== Solute carrier family 35 member E1 (Slc35e1) in Mus musculus ==

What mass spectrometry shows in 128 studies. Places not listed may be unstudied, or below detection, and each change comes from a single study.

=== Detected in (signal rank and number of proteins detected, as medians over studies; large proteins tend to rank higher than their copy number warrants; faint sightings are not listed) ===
* intestinal epithelial cells	no. 2100 of 7300 (1 study)
* Th2 cells	no. 2100 of 7200 (2 studies, 1100 to 3100)
* MIN6 cells	no. 2000 of 5600 (2 studies, 1300 to 2800)
* liver-recruited macrophages	no. 2100 of 4600 (1 study)
* bone marrow inflammatory monocytes	no. 2700 of 6700 (1 study)
* cortex	no. 2800 of 6700 (1 study)
* lung adenocarcinoma cells	no. 2600 of 5500 (1 study)
* mini-oocytes	no. 2800 of 6000 (1 study)
* bone marrow neutrophils	no. 2400 of 4100 (2 studies, 2300 to 2500)
* Paneth cells (Mus musculus with Salmonella enterica)	no. 2500 of 4600 (1 study)
* osteoclasts	no. 2200 of 3400 (1 study)
* quadriceps muscle	no. 2400 of 4000 (1 study)
* small intestine	no. 3200 of 6900 (1 study)
* pancreatic islets	no. 3300 of 7200 (4 studies, 3300 to 3400)
* naive CD4+ T cells	no. 2700 of 4500 (1 study)
* cultured microglia	no. 3400 of 7000 (1 study)
* Paneth cells	no. 2800 of 4600 (1 study)
* MutuDC cells	no. 3300 of 6400 (1 study)
* small cell lung cancer cells	no. 3100 of 5700 (1 study)
* microglia	no. 3500 of 7000 (3 studies, 2900 to 3800)
* embryonic fibroblasts	no. 3500 of 6900 (8 studies, middle half 3200 to 4300)
* pancreatic cancer cells	no. 3700 of 7100 (1 study)
* small intestine epithelium	no. 3100 of 4900 (1 study)
* hepatoma cells	no. 4100 of 8600 (1 study)
* glomeruli	no. 4400 of 9700 (1 study)
* activated B cells	no. 3900 of 7800 (2 studies, 3500 to 4300)
* activated CD4+ T cells	no. 3000 of 4400 (1 study)
* colon	no. 4300 of 8800 (3 studies, 2900 to 4300)
* γδT17 cells	no. 3600 of 6100 (1 study)
* hypothalamus	no. 3600 of 6200 (2 studies, 3500 to 3800)
* colon epithelial cells	no. 3900 of 6800 (1 study)
* T cells	no. 4000 of 7400 (1 study)
* J774A.1 cells	no. 3600 of 5900 (1 study)
* retina	no. 4000 of 7300 (1 study)
* hippocampus	no. 4000 of 7100 (2 studies, 2800 to 5100)
* CD8+ T cells	no. 4000 of 6900 (8 studies, middle half 3700 to 4400)
* embryonic stem cells	no. 4000 of 7000 (2 studies, 3800 to 4200)
* spinal cord macrophages	no. 4500 of 8400 (1 study)
* blood myeloid cells	no. 3800 of 6000 (1 study)
* hepatocytes	no. 4200 of 7100 (2 studies, 3200 to 5200)
* hippocampal neurons	no. 4400 of 8000 (1 study)
* dorsal root ganglion	no. 4700 of 8800 (2 studies, 4300 to 5100)
* liver	no. 4100 of 6500 (16 studies, middle half 3000 to 4500)
* spinal cord stem cell cultures	no. 4500 of 7700 (1 study)
* cerebral cortex	no. 4300 of 7000 (1 study)
* primary neurons	no. 4900 of 9200 (1 study)
* bone marrow-derived macrophages	no. 4100 of 6200 (4 studies, 3500 to 5500)
* proximal colon	no. 4000 of 5900 (1 study)
* CD4+ T cells	no. 4500 of 7400 (3 studies, 4300 to 4800)
* lung	no. 5100 of 9100 (3 studies, 3400 to 5300)
* RAW264.7 cells	no. 4200 of 6200 (1 study)
* colon epithelium (Mus musculus with Citrobacter rodentium)	no. 4200 of 6300 (1 study)
* cortical neurons	no. 4500 of 6900 (1 study)
* spleen	no. 4200 of 6100 (1 study)
* cytotoxic T cells	no. 4400 of 6700 (2 studies, 4300 to 4500)
* muscle stem cells	no. 4500 of 6900 (1 study)
* large intestine	no. 4700 of 7300 (1 study)
* podocytes	no. 4800 of 7400 (1 study)
* IMG microglial cells	no. 4900 of 7700 (2 studies, 4100 to 5700)
* liver sinusoidal endothelial cells	no. 4500 of 6500 (1 study)
* posterior presomitic mesoderm	no. 4900 of 7400 (1 study)
* ovary	no. 5100 of 7900 (1 study)
* kidney	no. 5000 of 7400 (4 studies, 3900 to 6800)
* anterior presomitic mesoderm	no. 5100 of 7500 (1 study)
* BV-2 cells	no. 5300 of 8100 (1 study)
* somites	no. 5100 of 7500 (1 study)
* brain	no. 6200 of 8900 (2 studies, 5500 to 7000)

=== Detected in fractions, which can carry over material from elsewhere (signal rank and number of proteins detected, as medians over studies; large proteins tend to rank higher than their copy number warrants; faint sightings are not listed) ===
* bone marrow neutrophils, neutrophil extracellular traps	no. 1300 of 4600 (1 study)
* bone marrow neutrophils, neutrophil extracellular traps (Mus musculus with SFTS virus)	no. 1200 of 4200 (1 study)

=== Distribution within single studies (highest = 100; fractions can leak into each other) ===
* microglia 100, cultured microglia 82, BV-2 cells 17

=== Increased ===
* LPS + IL-4 stimulation vs naive, in primary B cells from mouse lymph nodes, activated in culture: 1.9x (n=3)
* anti-CD40 + IL-4 (40 h) vs naive, in B cells purified from lymph nodes of adult C57BL/6 mice: 1.6x (n=3)
* Compound 27 Elovl1 inhibitor (7 days) vs vehicle, in membrane fraction of bone marrow cells from INR leukemic mice co-cultured with bone marrow endothelial cells: 2.4x (n=3)
* CD3/CD28 activation for 24 h vs non-stimulated, empty vector, in primary CD4+ T cells from mice transduced with an empty vector: 1.5x (n=4)
* CD3/CD28 activation for 48 h vs non-stimulated, empty vector, in primary CD4+ T cells from mice transduced with an empty vector: 1.9x (n=4)
* 2iL to serum/LIF for 1 day vs 2iL, in mouse E14Tg2a embryonic stem cells: 1.7x (n=3)
* 2iL to serum/LIF for 7 days vs 2iL, in mouse E14Tg2a embryonic stem cells: 1.6x (n=3)
* IgE and IL-33 vs untreated, in cultured primary mouse mast cells: quantified only in IgE + IL-33 (n=4)
* APP NL-G-F knock-in vs wild type, 12 months old, in CD11b-positive microglia isolated from cerebrum of mice: 2.1x (n=3)
* hypoxia vs normoxia, wild type, in murine T cells: 1.8x (n=4)

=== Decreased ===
* activated vs naive, in primary B cells from mouse lymph nodes: 1.7x (n=3)
* 4 weeks vs 1 week of age, in brain of C57BL/6J mice: 1.9x (n=9)
* day 3 vs day 0 of reprogramming, wild-type, in mouse embryonic fibroblasts and early iPSC colonies during reprogramming with Yamanaka factors: 2.9x (n=3)
* day 3 vs day 0 of reprogramming, CYLD-deficient, in mouse embryonic fibroblasts and early iPSC colonies during reprogramming with Yamanaka factors: 2.3x (n=3)
* 1.5 mM IMT (48 h) vs untreated control, in mouse embryonic fibroblasts: 2.1x (n=4)
* ethanol vs untreated, in Bbs4 knockout cells, in mouse kidney medullary (KM) cells: quantified only in Bbs4 KO untreated (n=3)
* NPLC0393 vs no NPLC0393, both with CCl4, in liver of male C57BL/6 mice: 1.3x (n=3)
* hepatocyte Tsc1 knockout with RagA GTP vs wild type, in livers of adult female mice after 24 h fasting: 1.4x (n=4)
* postnatal day 5 vs day 2, in oocytes isolated from mouse ovaries: 2.6x (n=6)
* treated vs untreated, in proximal colon of mice: 2.7x (n=8)

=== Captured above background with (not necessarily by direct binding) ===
* PSD95-TurboID in stratum oriens vs control TurboID, in biotinylated proteins captured from hippocampal CA1 of mice: 2.7x (n=4)
* LysoTag (L+) lysosome IP vs control (L-) IP, in lysosome immunoprecipitates from liver of adult mice: 110x (n=3)

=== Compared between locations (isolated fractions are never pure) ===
* kidney vs liver, ZT7, in Mus musculus nuclear extract: 2.6x lower (n=3)
* lung vs liver, ZT7, in Mus musculus nuclear extract: 2.4x lower (n=3)
* pDC vs cDC1, in Mus musculus: 2.8x lower (n=4)

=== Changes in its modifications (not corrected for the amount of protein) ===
* S351 phosphorylation (Q8CD26): human ULK1 re-expression vs vector control, both starved in HBSS, in ULK1/ULK2 double knockout mouse embryonic fibroblasts: 9.1x higher (n=5)
* S363 phosphorylation (Q8CD26): BCNU and auranofin (2 h) vs untreated, both stimulated with insulin, in 3T3-L1 adipocytes differentiated in culture from fibroblasts: 2.1x higher (n=4)
* S363 phosphorylation (Q8CD26): insulin stimulation vs no insulin, both untreated, in 3T3-L1 adipocytes differentiated in culture from fibroblasts: quantified only in control insulin (n=4)
* S363 phosphorylation (Q8CD26): insulin (100 nM, 10 min) vs no insulin, in control cells, in mouse 3T3-L1 adipocytes differentiated in culture: 2.9x higher (n=6)
* S363 phosphorylation (Q8CD26): EPO vs untreated, wild-type JAK2, in mouse Ba/F3 pro-B cells expressing JAK2: 2.8x higher (n=4)
* S363 phosphorylation (Q8CD26): ruxolitinib and EPO vs EPO alone, wild-type JAK2, in mouse Ba/F3 pro-B cells expressing JAK2: 3.9x lower (n=4)
* S363 phosphorylation (Q8CD26): HBSS starvation (1 h) vs fed DMEM, in ULK1-re-expressing cells, in ULK1/ULK2 double knockout mouse embryonic fibroblasts: 3x lower (n=5)
* S363 phosphorylation (Q8CD26): 450 mOsm/l medium vs 350 mOsm/l control, both at 37 °C, in quiescent primary lung fibroblasts from mice, grown to confluence in culture: 1.4x lower (n=2)
* Y382 phosphotyrosine (Q8CD26): Fgfr2 lacking exon 18 vs full-length Fgfr2, in mouse NMuMG mammary epithelial cells stably expressing the indicated construct: 2.2x lower (n=3)
* Y402 phosphotyrosine (Q8CD26): Fgfr2 lacking exon 18 vs full-length Fgfr2, in mouse NMuMG mammary epithelial cells stably expressing the indicated construct: 1.6x lower (n=3)